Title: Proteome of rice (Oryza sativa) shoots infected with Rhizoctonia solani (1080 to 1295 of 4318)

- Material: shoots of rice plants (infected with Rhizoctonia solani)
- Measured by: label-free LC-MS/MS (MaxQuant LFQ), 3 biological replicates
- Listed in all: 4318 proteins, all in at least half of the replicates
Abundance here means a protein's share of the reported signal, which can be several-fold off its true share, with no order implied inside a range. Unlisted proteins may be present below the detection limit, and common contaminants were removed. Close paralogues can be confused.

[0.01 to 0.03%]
- Acyl-CoA-binding domain-containing protein 2 (ACBP2)
- Acyl-CoA-binding domain-containing protein 6 (ACBP6)
- Arginase 1, mitochondrial (ARG1)
- ATP synthase epsilon chain, chloroplastic (atpE)
- Beta-glucosidase 6 (BGLU6)
- Serine/threonine-protein phosphatase BSL2 homolog (BSL2)
- Catalase isozyme C (CATC)
- Fructose-1,6-bisphosphatase, cytosolic (CFBP1)
- Magnesium-chelatase subunit ChlH, chloroplastic (CHLH)
- Chitinase 5 (Cht5)
- Casein kinase 1 (CKI1)
- Cytochrome c oxidase subunit 6b (COX6b-1)
- COP9 signalosome complex subunit 5 (CSN5)
- 1-deoxy-D-xylulose 5-phosphate reductoisomerase, chloroplastic (DXR)
- Expansin-B2 (EXPB2)
- Polygalacturonase inhibitor 1 (FOR1)
- Gibberellin stimulated transcript related protein 2 (GASR2)
- Histidinol dehydrogenase, chloroplastic (HDH)
- Fasciclin-like arabinogalactan protein 8, putative, expressed (LOC_Os03g03600)
- Chaperonin (LOC_Os03g04970)
- Glutathione reductase (LOC_Os03g06740)
- 3-ketoacyl-CoA synthase (LOC_Os03g08360)
- Os03g0189600 protein (LOC_Os03g09020)
- Purple acid phosphatase (LOC_Os03g11530)
- 50S ribosomal protein L15, chloroplast, putative, expressed (LOC_Os03g12020)
- Translocase of chloroplast (LOC_Os03g13730)
- Calcium-binding EF hand family protein, putative, expressed (LOC_Os03g15740)
- Large ribosomal subunit protein uL4c (LOC_Os03g15870)
- Os03g0278300 protein (LOC_Os03g17010)
- Os03g0292800 protein (LOC_Os03g18180)
- Eukaryotic translation initiation factor 2 alpha subunit family protein, expressed (LOC_Os03g18510)
- Nucleolar protein 56 (LOC_Os03g22880)
- Acyl carrier protein (LOC_Os03g22950)
- Os03g0436400 protein (LOC_Os03g32170)
- Prefoldin subunit 4 (LOC_Os03g43020)
- GDSL-like Lipase/Acylhydrolase family protein, expressed (LOC_Os03g47940)
- Expressed protein (LOC_Os03g52490)
- NADH-ubiquinone oxidoreductase 23 kDa subunit, mitochondrial, putative, expressed (LOC_Os03g56300)
- Cytochrome b-c1 complex subunit 7 (LOC_Os03g59220)
- Os03g0810800 protein (LOC_Os03g59610)
- non-specific protein-tyrosine kinase (LOC_Os03g62700)
- Plantacyanin (LOC_Os03g63390)
- Aldose 1-epimerase (LOC_Os10g06720)
- Os10g0377400 protein (LOC_Os10g23100)
- phenylalanine--tRNA ligase (LOC_Os10g26130)
- Os10g0470900 protein (LOC_Os10g33230)
- Epoxide hydrolase, putative, expressed (LOC_Os10g35520)
- Expressed protein (LOC_Os10g37230)
- Pyruvate kinase (LOC_Os10g42100)
- Elongation factor P, putative, expressed (LOC_Os11g02450)
- Small ribosomal subunit protein uS7c (LOC_Os11g29190)
- Glycosyltransferase (LOC_Os11g38650)
- Os11g0687100 protein (LOC_Os11g45990)
- non-specific serine/threonine protein kinase (LOC_Os12g01200)
- Homoserine dehydrogenase (LOC_Os12g03190)
- NADP-dependent oxidoreductase P1, putative, expressed (LOC_Os12g12470)
- Aspartyl aminopeptidase, putative, expressed (LOC_Os12g13390)
- Isoflavone reductase, putative, expressed (LOC_Os12g16410)
- Hsp90 protein, expressed (LOC_Os12g32986)
- Expressed protein (LOC_Os12g35620)
- 6,7-dimethyl-8-ribityllumazine synthase (LS)
- Membrane steroid-binding protein 1 (MSBP1)
- Sodium/calcium exchanger NCL1 (NCL1)
- glycerol kinase (OGK1)
- Os01g0128400 protein (Os01g0128400)
- Os01g0143800 protein (Os01g0143800)
- glutamine--tRNA ligase (Os01g0185200)
- Os01g0207400 protein (Os01g0207400)
- Os01g0214600 protein (Os01g0214600)
- Os01g0528800 protein (Os01g0528800)
- Os01g0600000 protein (Os01g0600000)
- Os01g0611000 protein (Os01g0611000)
- Phospholipase A1-II 5 (Os01g0710700)
- Reticulon-like protein (Os01g0736900)
- 3-hydroxyisobutyryl-CoA hydrolase (Os01g0752200)
- Os01g0821800 protein (Os01g0821800)
- E2 ubiquitin-conjugating enzyme (Os01g0839700)
- Os01g0896500 protein (Os01g0896500)
- Thioredoxin F, chloroplastic (Os01g0913000)
- glutathione transferase (Os01g0933900)
- Os01g0966000 protein (Os01g0966000)
- Os01g0971500 protein (Os01g0971500)
- Small nuclear ribonucleoprotein E (Os02g0126700)
- Glyceraldehyde-3-phosphate dehydrogenase (Os02g0171100)
- Os02g0175800 protein (Os02g0175800)
- Os02g0308400 protein (Os02g0308400)
- Ribosomal protein (Os02g0321900)
- Cytochrome b-c1 complex subunit Rieske, mitochondrial (Os02g0520800)
- GrpE protein homolog (Os02g0612000)
- Thioredoxin M1, chloroplastic (Os02g0639900)
- Os02g0643500 protein (Os02g0643500)
- Ribose-phosphate pyrophosphokinase 4 (Os02g0714600)
- Os02g0750100 protein (Os02g0750100)
- Os02g0792800 protein (Os02g0792800)
- Os02g0793300 protein (Os02g0793300)
- Alpha-1,3-mannosyl-glycoprotein 2-beta-N-acetylglucosaminyltransferase (Os02g0832800)
- Large ribosomal subunit protein uL11c (Os03g0122200)
- Serine/threonine-protein phosphatase PP1 (Os03g0268000)
- Asparagine synthetase [glutamine-hydrolyzing] 1 (Os03g0291500)
- Probable nucleoredoxin 1-2 (Os03g0405900)
- Ferredoxin--NADP reductase, root isozyme, chloroplastic (Os03g0784700)
- Os03g0801600 protein (Os03g0801600)
- DEAD-box ATP-dependent RNA helicase 3, chloroplastic (Os03g0827700)
- Os03g0858100 protein (Os03g0858100)
- Os04g0227500 protein (Os04g0227500)
- Os04g0321700 protein (Os04g0321700)
- Protein TIC 40, chloroplastic (Os04g0439900)
- Glutamate decarboxylase (Os04g0447800)
- Eukaryotic translation initiation factor isoform 4G-1 (Os04g0499300)
- Os04g0542900 protein (Os04g0542900)
- Glutathione peroxidase (Os04g0556300)
- Os04g0573300 protein (Os04g0573300)
- Thioredoxin-like protein CXXS1 (Os04g0629500)
- Aspergillus nuclease S1 (Os04g0652700)
- Os04g0661900 protein (Os04g0661900)
- Cysteine protease CP1 (Os05g0108600)
- Histidine--tRNA ligase, cytoplasmic (Os05g0150900)
- Serine/threonine-protein phosphatase 5 (Os05g0204900)
- Os05g0272800 protein (Os05g0272800)
- 4-coumarate--CoA ligase (Os05g0317200)
- Nascent polypeptide associated complex alpha chain (Os05g0373700)
- Cell death associated protein (Os05g0410200)
- Eukaryotic translation initiation factor 5B (Os05g0592600)
- Os06g0104300 protein (Os06g0104300)
- Os06g0167000 protein (Os06g0167000)
- galactinol--sucrose galactosyltransferase (Os06g0172800)
- Os06g0220000 protein (Os06g0220000)
- Os06g0258900 protein (Os06g0258900)
- Os06g0278000 protein (Os06g0278000)
- Os06g0286351 protein (Os06g0286351)
- peptidylprolyl isomerase (Os06g0308000)
- alpha-glucan, water dikinase (Os06g0498400)
- Os06g0531900 protein (Os06g0531900)
- Os06g0549300 protein (Os06g0549300)
- Xyloglucan endotransglucosylase/hydrolase (Os06g0696600)
- 26S proteasome non-ATPase regulatory subunit 2 homolog (Os06g0699900)
- Os07g0162900 protein (Os07g0162900)
- Glucose-6-phosphate 1-dehydrogenase (Os07g0406300)
- Os07g0551400 protein (Os07g0551400)
- 30S ribosomal protein S3, chloroplastic (Os07g0608500)
- Os07g0613200 protein (Os07g0613200)
- Os07g0621300 protein (Os07g0621300)
- Os07g0691200 protein (Os07g0691200)
- Os08g0137400 protein (Os08g0137400)
- Os08g0158500 protein (Os08g0158500)
- Photosystem II 10 kDa polypeptide, chloroplastic (Os08g0200300)
- 3-hydroxyacyl-[acyl-carrier-protein] dehydratase (Os08g0225000)
- ACT domain-containing protein DS12, chloroplastic (Os08g0242700)
- GMP synthase [glutamine-hydrolyzing] (Os08g0326600)
- phospholipase D (Os08g0401800)
- Dihydrolipoamide acetyltransferase component of pyruvate dehydrogenase complex (Os08g0431300)
- Chlorophyll a-b binding protein, chloroplastic (Os08g0435900)
- Os08g0459300 protein (Os08g0459300)
- Os08g0470200 protein (Os08g0470200)
- Os08g0519400 protein (Os08g0519400)
- Acyl carrier protein (Os08g0549300)
- Os08g0558000 protein (Os08g0558000)
- Os08g0564300 protein (Os08g0564300)
- Coatomer subunit alpha-3 (Os09g0127800)
- Os09g0258600 protein (Os09g0258600)
- Os09g0297100 protein (Os09g0297100)
- phosphoenolpyruvate carboxylase (Os09g0315700)
- cysteine desulfurase (Os09g0338400)
- Oryzain gamma chain (Os09g0442300)
- Os09g0509000 protein (Os09g0509000)
- NAD(P)H dehydrogenase (quinone) (Os10g0436800)
- Os10g0442600 protein (Os10g0442600)
- Os11g0175900 protein (Os11g0175900)
- Parkeol synthase (Os11g0189600)
- Os11g0546000 protein (Os11g0546000)
- Sulfurtransferase (Os12g0608600)
- carotenoid 9,10-dioxygenase (Os12g0640600)
- Sulfite oxidase (OsMCP)
- Dolichyl-diphosphooligosaccharide--protein glycosyltransferase subunit 1A (OST1A)
- Protein disulfide isomerase-like 2-2 (PDIL2-2)
- Protein disulfide isomerase-like 5-2 (PDIL5-2)
- Serine/threonine-protein phosphatase PP2A-1 catalytic subunit (PP2A1)
- Adenylosuccinate synthetase 1, chloroplastic (PURA1)
- Adenylosuccinate synthetase 2, chloroplastic (PURA2)
- Abscisic acid receptor PYL10 (PYL10)
- Rubisco accumulation factor 1, chloroplastic (RAF1)
- RNA-binding protein P (RBP-P)
- Ras-related protein RIC2 (RIC2)
- Large ribosomal subunit protein uL14c (rpl14)
- Large ribosomal subunit protein uL16c (rpl16)
- Large ribosomal subunit protein uL5c (RPL5)
- Mitochondrial ribosomal protein S11 (rps11)
- Small ribosomal subunit protein uS3c (rps3)
- Small ribosomal subunit protein uS8c (rps8)
- Serine/arginine-rich splicing factor RSZ21A (RSZ21A/RSZ23)
- Exocyst complex component 5 (SEC10)
- Sucrose synthase 6 (SUS6)
- Os02g0697300 protein (tom1)
- Protein TPR1 (TPR1)
- Protein TOPLESS-RELATED PROTEIN 2 (TPR2)
- Splicing factor U2af large subunit B (U2AF65B)
- Uridine 5'-monophosphate synthase (UMPS1)
- UDP-sugar pyrophosphorylase (USP)

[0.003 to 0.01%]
- Calcium-dependent protein kinase 13 (CPK13)
- DNA damage-binding protein 1 (DBB1)
- Os03g0819900 protein (GTPBP)
- Clp amino terminal domain containing protein, expressed (LOC_Os03g14280)
- Os03g0376600 protein (LOC_Os03g25960)
- uridine nucleosidase (LOC_Os03g31170)
- Small ribosomal subunit protein uS5c (LOC_Os03g34040)
- Macrophage migration inhibitory factor family protein, expressed (LOC_Os11g01600)
- Os01g0534900 protein (Os01g0534900)
- threonine synthase (Os01g0693800)
- Transmembrane 9 superfamily member (Os02g0797700)
- Thioredoxin H2-2 (Os03g0800700)
- DEAD-box ATP-dependent RNA helicase 6 (Os04g0533000/Os02g0641800)
- Os05g0543400 protein (Os05g0543400)
- Os06g0610800 protein (Os06g0610800)
- Os12g0107700 protein (Os12g0107700)
- Peroxidase (prx86)
- Membrane-associated protein VIPP1, chloroplastic (VIPP1)